Title: Xenopus tropicalis atp6v1b2 (Vacuolar proton pump subunit B) [Q0VGW2]

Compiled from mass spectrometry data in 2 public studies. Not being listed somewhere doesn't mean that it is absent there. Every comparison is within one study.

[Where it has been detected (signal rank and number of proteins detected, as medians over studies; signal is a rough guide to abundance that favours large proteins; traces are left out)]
• embryo: rank 140 of 1900 (1 study)
• toe tip with claw: rank 670 of 2100 (1 study)
• back skin: rank 690 of 2100 (1 study)
• toe tip: rank 750 of 2300 (1 study)